# B4DYZ1 – ATP-dependent RNA helicase, Homo sapiens

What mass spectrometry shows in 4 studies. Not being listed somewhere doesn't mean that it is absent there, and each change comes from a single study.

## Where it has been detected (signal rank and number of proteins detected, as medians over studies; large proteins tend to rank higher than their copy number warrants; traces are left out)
  T24 cells; no. 2800 of 5700 (1 study)
  HMC3 cells; no. 4000 of 8200 (1 study)

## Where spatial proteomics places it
  nucleus; HEK293 cells

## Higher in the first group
  human HT-29 colorectal adenocarcinoma cells | 25 µM mitragynine (24 h) vs DMSO vehicle | 2.2x (n=5)
  human HT-29 colorectal adenocarcinoma cells | 50 µM mitragynine (24 h) vs DMSO vehicle | 2.8x (n=5)